Title: AQuaPorin or aquaglyceroporin related (aqp-7) in Caenorhabditis elegans

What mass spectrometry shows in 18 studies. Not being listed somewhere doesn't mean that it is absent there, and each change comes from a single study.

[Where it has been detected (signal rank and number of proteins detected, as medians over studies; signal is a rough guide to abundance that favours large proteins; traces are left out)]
* whole organism; rank 850 of 3800 (5 studies, 770 to 2200)
* whole worm; rank 540 of 1400 (1 study)
* whole body; rank 1400 of 5100 (4 studies, 990 to 1900)
* whole animal; rank 1700 of 5500 (2 studies, 1400 to 2100)
* L4 larva; rank 1100 of 1700 (1 study)
* young adult; rank 2200 of 4900 (1 study)
* larva; rank 2000 of 3300 (1 study)

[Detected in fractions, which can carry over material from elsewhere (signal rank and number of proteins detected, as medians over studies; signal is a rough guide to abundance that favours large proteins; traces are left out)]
* whole animal, insoluble fraction; rank 980 of 3900 (1 study)

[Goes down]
* whole L1 larvae of Caenorhabditis elegans (wild type N2) | UV-B (60 mJ/cm2, 6 h) vs mock treatment | 2.8x (n=5)
* whole L1 larvae of Caenorhabditis elegans lin-52(n771) mutants | UV-B (60 mJ/cm2, 6 h) vs mock treatment | 2.5x (n=5)
* insoluble protein aggregates from Caenorhabditis elegans | day 6 vs day 0, wild type | 2.7x (n=3)
* insoluble fraction of lysate from non-synchronized hsp-17 deletion Caenorhabditis elegans heated at 37 °C | added Sip1 vs no added chaperone | 2.4x (n=4)
* whole day-5 adult Caenorhabditis elegans (smg-1 background strain PD8120) grown at 25°C | D76N β2-microglobulin expression vs control strain | 1.5x (n=3)